== QARS1 (glutamine--tRNA ligase), Sus scrofa ==

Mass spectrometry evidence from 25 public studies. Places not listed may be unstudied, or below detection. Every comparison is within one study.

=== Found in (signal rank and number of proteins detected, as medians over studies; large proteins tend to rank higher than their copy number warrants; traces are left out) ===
  pituitary gland: no. 330 of 6400 (1 study)
  IPEC-J2 cells (Sus scrofa with Salmonella enterica): no. 240 of 2100 (1 study)
  IPEC-J2 cells: no. 270 of 2000 (1 study)
  pancreatic ductal organoids: no. 910 of 8300 (1 study)
  oocytes: no. 440 of 1700 (1 study)
  pancreas: no. 860 of 6500 (2 studies, 480 to 1200)
  endometrium: no. 780 of 5100 (1 study)
  anterior pituitary cells: no. 970 of 6400 (1 study)
  lung lower lobe: no. 810 of 3200 (1 study)
  lung upper lobe: no. 780 of 2900 (1 study)
  jejunum: no. 560 of 1300 (1 study)
  airway leukocytes: no. 780 of 2400 (1 study)
  lung: no. 870 of 2800 (2 studies, 290 to 1400)
  jejunum (Sus scrofa domesticus with Porcine epidemic diarrhea virus): no. 580 of 1300 (1 study)
  cerebral cortex: no. 1100 of 4600 (1 study)
  kidney: no. 1000 of 3300 (1 study)
  granulosa cells: no. 1000 of 3100 (1 study)
  liver: no. 1100 of 3700 (2 studies, 1000 to 1100)
  lung: no. 1300 of 4200 (2 studies, 920 to 1600)
  longissimus dorsi muscle: no. 1500 of 5100 (1 study)
  heart left ventricle: no. 1200 of 3500 (1 study)
  caudate nucleus: no. 1700 of 5100 (1 study)
  artery: no. 1200 of 2100 (1 study)
  vocal fold: no. 1000 of 1600 (1 study)
  skeletal muscle: no. 1400 of 3000 (1 study)
  heart: no. 1400 of 2400 (1 study)
  breast: no. 1400 of 2200 (1 study)